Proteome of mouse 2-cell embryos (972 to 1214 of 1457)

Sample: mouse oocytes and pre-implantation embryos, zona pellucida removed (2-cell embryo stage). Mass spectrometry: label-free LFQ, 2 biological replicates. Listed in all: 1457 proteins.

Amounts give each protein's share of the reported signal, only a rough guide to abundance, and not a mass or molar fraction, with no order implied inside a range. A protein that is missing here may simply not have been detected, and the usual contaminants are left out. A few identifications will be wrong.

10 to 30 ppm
Aaas (Aladin); Abcb6 (ATP-binding cassette sub-family B member 6); Abcd3 (ATP-binding cassette sub-family D member 3); Abcf3 (ATP-binding cassette sub-family F member 3); Acbd7 (Acyl-CoA-binding domain-containing protein 7); Acsl4 (Long-chain-fatty-acid--CoA ligase 4); Acyp1 (Acylphosphatase-1); Adrm1 (Proteasomal ubiquitin receptor ADRM1); Agps (Alkyldihydroxyacetonephosphate synthase, peroxisomal); Aimp2 (Aminoacyl tRNA synthase complex-interacting multifunctional protein 2).
Aktip (AKT-interacting protein); Aldh16a1 (Aldehyde dehydrogenase family 16 member A1); Amacr (Alpha-methylacyl-CoA racemase); Amdhd2 (N-acetylglucosamine-6-phosphate deacetylase); Ankfy1 (Rabankyrin-5); Ankrd44 (Serine/threonine-protein phosphatase 6 regulatory ankyrin repeat subunit B); Ap1g1 (AP-1 complex subunit gamma-1); Ap2a2 (AP-2 complex subunit alpha-2); Arf6 (ADP-ribosylation factor 6); Arhgap12 (Rho GTPase-activating protein 12).
Atp6v1d (V-type proton ATPase subunit D); Atp6v1f (V-type proton ATPase subunit F); Bag6 (Large proline-rich protein BAG6); Bcap29 (B-cell receptor-associated protein 29); Bcap31 (B-cell receptor-associated protein 31); Bin2 (Bridging integrator 2); Bpnt1 (3'(2'),5'-bisphosphate nucleotidase 1); Brox (BRO1 domain-containing protein BROX); C2cd5 (C2 domain-containing protein 5); Cab39 (Calcium-binding protein 39).
Cacfd1 (Calcium channel flower homolog); Calb1 (Calbindin); Cast (Calpastatin); Ccdc186 (Coiled-coil domain-containing protein 186); Ccndbp1 (Cyclin-D1-binding protein 1); Cds1 (Phosphatidate cytidylyltransferase 1); Cenpe (Centromere-associated protein E); Chek1 (Serine/threonine-protein kinase Chk1); Chmp5 (Charged multivesicular body protein 5); Cnn3 (Calponin-3).
Cnot9 (CCR4-NOT transcription complex subunit 9); Cops7b (COP9 signalosome complex subunit 7b); Coro1b (Coronin-1B); Cox5b (Cytochrome c oxidase subunit 5B, mitochondrial); Cpa1 (Carboxypeptidase A1); Cpne1 (Copine-1); Csnk2a2 (Casein kinase II subunit alpha'); Ctnnb1 (Catenin beta-1); Dctn1 (Dynactin subunit 1); Dctn2 (Dynactin subunit 2).
Degs1 (Sphingolipid delta(4)-desaturase DES1); Dhrs1 (Dehydrogenase/reductase SDR family member 1); Dlgap4 (Disks large-associated protein 4); Dlgap5 (Disks large-associated protein 5); Dnajb1 (DnaJ homolog subfamily B member 1); Dnajb6 (DnaJ homolog subfamily B member 6); Dnajc9 (DnaJ homolog subfamily C member 9); Dpm1 (Dolichol-phosphate mannosyltransferase subunit 1); Dtymk (Thymidylate kinase); Dync1i2 (Cytoplasmic dynein 1 intermediate chain 2).
Eefsec (Selenocysteine-specific elongation factor); Eif2a (Eukaryotic translation initiation factor 2A); Eif3a (Eukaryotic translation initiation factor 3 subunit A); Eif3b (Eukaryotic translation initiation factor 3 subunit B); Eif3m (Eukaryotic translation initiation factor 3 subunit M); Eif4e (Eukaryotic translation initiation factor 4E); Epb41l2 (Band 4.1-like protein 2); Erlin2/Erlin1 (Erlin-2); Etf1 (Eukaryotic peptide chain release factor subunit 1); Fam107b (Protein FAM107B).
Fam241b (Protein FAM241B); Farsa (Phenylalanine--tRNA ligase alpha subunit); Farsb (Phenylalanine--tRNA ligase beta subunit); Fhip1a (FHF complex subunit HOOK-interacting protein 1A); Flii (Protein flightless-1 homolog); Ftl1 (Ferritin light chain 1); Fus (RNA-binding protein FUS); Fxr2 (RNA-binding protein FXR2); Gdi1 (Rab GDP dissociation inhibitor alpha); Gfm1 (Elongation factor G, mitochondrial).
Gfpt1 (Glutamine--fructose-6-phosphate aminotransferase [isomerizing] 1); Gfus (GDP-L-fucose synthase); Glod4 (Glyoxalase domain-containing protein 4); Gmfb (Glia maturation factor beta); Gng12 (Guanine nucleotide-binding protein G(I)/G(S)/G(O) subunit gamma-12); Golph3 (Golgi phosphoprotein 3); Gorasp2 (Golgi reassembly-stacking protein 2); Grpel1 (GrpE protein homolog 1, mitochondrial); Hacd3 (Very-long-chain (3R)-3-hydroxyacyl-CoA dehydratase 3); Hadh (Hydroxyacyl-coenzyme A dehydrogenase, mitochondrial).
Hdac6 (Protein deacetylase HDAC6); Hikeshi (Protein Hikeshi); Hmces (Abasic site processing protein HMCES); Hmgcs1 (Hydroxymethylglutaryl-CoA synthase, cytoplasmic); Hprt1 (Hypoxanthine-guanine phosphoribosyltransferase); Hras/Kras (GTPase HRas); Huwe1 (E3 ubiquitin-protein ligase HUWE1); Kars1 (Lysine--tRNA ligase); Kgd4 (Alpha-ketoglutarate dehydrogenase component 4); Kpna3 (Importin subunit alpha-4).
Kpna7 (Importin subunit alpha-8); Lactb (Serine beta-lactamase-like protein LACTB, mitochondrial); Lman1 (Protein ERGIC-53); Lsm14b (Protein LSM14 homolog B); Magoh/Magohb (Protein mago nashi homolog); Man2c1 (Alpha-mannosidase 2C1); Mapk3 (Mitogen-activated protein kinase 3); Mcm2 (DNA replication licensing factor MCM2); Mcm4 (DNA replication licensing factor MCM4); Mcm5 (DNA replication licensing factor MCM5).
Mcm6 (DNA replication licensing factor MCM6); Metap2 (Methionine aminopeptidase 2); Mff (Mitochondrial fission factor); Mob4 (MOB-like protein phocein); Mospd1 (Motile sperm domain-containing protein 1); Msh2 (DNA mismatch repair protein Msh2); Msh6 (DNA mismatch repair protein Msh6); Msra (Mitochondrial peptide methionine sulfoxide reductase); Mtarc2 (Mitochondrial amidoxime reducing component 2); Mtfr2 (Mitochondrial fission regulator 2).
Mthfd2 (Bifunctional methylenetetrahydrofolate dehydrogenase/cyclohydrolase, mitochondrial); Mtx1 (Metaxin-1); Myh10 (Myosin-10); Naa30 (N-alpha-acetyltransferase 30); Naalad2 (N-acetylated-alpha-linked acidic dipeptidase 2); Naxd (ATP-dependent (S)-NAD(P)H-hydrate dehydratase); Nde1/Ndel1 (Nuclear distribution protein nudE homolog 1); Ndufa10 (NADH dehydrogenase [ubiquinone] 1 alpha subcomplex subunit 10, mitochondrial); Ndufa13 (NADH dehydrogenase [ubiquinone] 1 alpha subcomplex subunit 13); Ndufa5 (NADH dehydrogenase [ubiquinone] 1 alpha subcomplex subunit 5).
Ndufa8 (NADH dehydrogenase [ubiquinone] 1 alpha subcomplex subunit 8); Ndufb10 (NADH dehydrogenase [ubiquinone] 1 beta subcomplex subunit 10); Ndufs8 (NADH dehydrogenase [ubiquinone] iron-sulfur protein 8, mitochondrial); Ndufv1 (NADH dehydrogenase [ubiquinone] flavoprotein 1, mitochondrial); Ngly1 (Peptide-N(4)-(N-acetyl-beta-glucosaminyl)asparagine amidase); Nif3l1 (NIF3-like protein 1); Nit2 (Omega-amidase NIT2); Nomo1 (BOS complex subunit NOMO1); Nono (Non-POU domain-containing octamer-binding protein); Nploc4 (Nuclear protein localization protein 4 homolog).
Nrbp1 (Nuclear receptor-binding protein); Nudt7 (Peroxisomal coenzyme A diphosphatase NUDT7); Nup133 (Nuclear pore complex protein Nup133); Nup37 (Nucleoporin Nup37); Nup98 (Nuclear pore complex protein Nup98-Nup96); Oog2 (Oogenesin-2); Oxct1 (Succinyl-CoA:3-ketoacid coenzyme A transferase 1, mitochondrial); Pafah1b2 (Platelet-activating factor acetylhydrolase IB subunit alpha2); Pcyox1 (Prenylcysteine oxidase 1); Pdcd6 (Programmed cell death protein 6).
Pdhx (Pyruvate dehydrogenase protein X component, mitochondrial); Pgm2 (Phosphopentomutase); Phf5a (PHD finger-like domain-containing protein 5A); Pi4k2a (Phosphatidylinositol 4-kinase type 2-alpha); Picalm (Phosphatidylinositol-binding clathrin assembly protein); Pithd1 (PITH domain-containing protein 1); Pitpna (Phosphatidylinositol transfer protein alpha isoform); Pmm2 (Phosphomannomutase 2); Ppih (Peptidyl-prolyl cis-trans isomerase H); Ppp1cc (Serine/threonine-protein phosphatase PP1-gamma catalytic subunit).
Ppp2r5c (Serine/threonine-protein phosphatase 2A 56 kDa regulatory subunit gamma isoform); Ppp4r1 (Serine/threonine-protein phosphatase 4 regulatory subunit 1); Ppp6c (Serine/threonine-protein phosphatase 6 catalytic subunit); Prkar1a (cAMP-dependent protein kinase type I-alpha regulatory subunit); Psmc3 (26S proteasome regulatory subunit 6A); Psmd10 (26S proteasome non-ATPase regulatory subunit 10); Psmd14 (26S proteasome non-ATPase regulatory subunit 14); Psmd4 (26S proteasome non-ATPase regulatory subunit 4); Psmd8 (26S proteasome non-ATPase regulatory subunit 8); Pter (N-acetyltaurine hydrolase).
Ptpa (Serine/threonine-protein phosphatase 2A activator); Rab9a (Ras-related protein Rab-9A); Rabac1 (Prenylated Rab acceptor protein 1); Rad51 (DNA repair protein RAD51 homolog 1); Rheb (GTP-binding protein Rheb); Rhot2 (Mitochondrial Rho GTPase 2); Rpa2 (Replication protein A 32 kDa subunit); Rpa3 (Replication protein A 14 kDa subunit); Rpl13a (Large ribosomal subunit protein uL13); Rpl35a (Large ribosomal subunit protein eL33).
Rpl6 (Large ribosomal subunit protein eL6); Rpl9 (Large ribosomal subunit protein uL6); Rps14 (Small ribosomal subunit protein uS11); Rps17 (Small ribosomal subunit protein eS17); Rps23 (Small ribosomal subunit protein uS12); Rps27 (Small ribosomal subunit protein eS27); Rps9 (Small ribosomal subunit protein uS4); Rras2 (Ras-related protein R-Ras2); Rrm1 (Ribonucleoside-diphosphate reductase large subunit); RtcA (RNA 3'-terminal phosphate cyclase).
Scamp3 (Secretory carrier-associated membrane protein 3); Scyl2 (SCY1-like protein 2); Sdf2l1 (Stromal cell-derived factor 2-like protein 1); Sec23a (Protein transport protein Sec23A); Sec61a1 (Protein transport protein Sec61 subunit alpha isoform 1); Sel1l (Protein sel-1 homolog 1); Serbp1 (SERPINE1 mRNA-binding protein 1); Sfpq (Splicing factor, proline- and glutamine-rich); Sgta (Small glutamine-rich tetratricopeptide repeat-containing protein alpha); Sil1 (Nucleotide exchange factor SIL1).
Skic8 (Superkiller complex protein 8); Slc25a10 (Mitochondrial dicarboxylate carrier); Slc3a2 (Amino acid transporter heavy chain SLC3A2); Snd1 (Staphylococcal nuclease domain-containing protein 1); Snrpd2 (Small nuclear ribonucleoprotein Sm D2); Snrpd3 (Small nuclear ribonucleoprotein Sm D3); Spag1 (Sperm-associated antigen 1); Sptan1 (Spectrin alpha chain, non-erythrocytic 1); Sptbn1 (Spectrin beta chain, non-erythrocytic 1); Stt3b (Dolichyl-diphosphooligosaccharide--protein glycosyltransferase subunit STT3B).
Stub1 (E3 ubiquitin-protein ligase CHIP); Stx17 (Syntaxin-17); Stx8 (Syntaxin-8); Suclg1 (Succinate--CoA ligase [ADP/GDP-forming] subunit alpha, mitochondrial); Syngr3 (Synaptogyrin-3); Tacc2 (Transforming acidic coiled-coil-containing protein 2); Tcl1b3 (Protein TCL1B3); Thnsl1 (Threonine synthase-like 1); Timm9 (Mitochondrial import inner membrane translocase subunit Tim9); Tm9sf4 (Transmembrane 9 superfamily member 4).
Tmed3 (Transmembrane emp24 domain-containing protein 3); Trappc1 (Trafficking protein particle complex subunit 1); Trappc5 (Trafficking protein particle complex subunit 5); Trip12 (E3 ubiquitin-protein ligase TRIP12); Tsfm (Elongation factor Ts, mitochondrial); Twf1 (Twinfilin-1); Txn (Thioredoxin); Tyms (Thymidylate synthase); Ube2d2 (Ubiquitin-conjugating enzyme E2 D2); Ube2z (Ubiquitin-conjugating enzyme E2 Z).
Ube3a (Ubiquitin-protein ligase E3A); Ube4b (Ubiquitin conjugation factor E4 B); Ubxn4 (UBX domain-containing protein 4); Uqcrq (Cytochrome b-c1 complex subunit 8); Usp30 (Ubiquitin carboxyl-terminal hydrolase 30); Usp46 (Ubiquitin carboxyl-terminal hydrolase 46); Vapb (Vesicle-associated membrane protein-associated protein B); Vps4a (Vacuolar protein sorting-associated protein 4A); Vti1b (Vesicle transport through interaction with t-SNAREs homolog 1B); Wnk2 (Serine/threonine-protein kinase WNK2).
Wtap (Pre-mRNA-splicing regulator WTAP); Ykt6 (Synaptobrevin homolog YKT6); Zwilch (Protein zwilch homolog).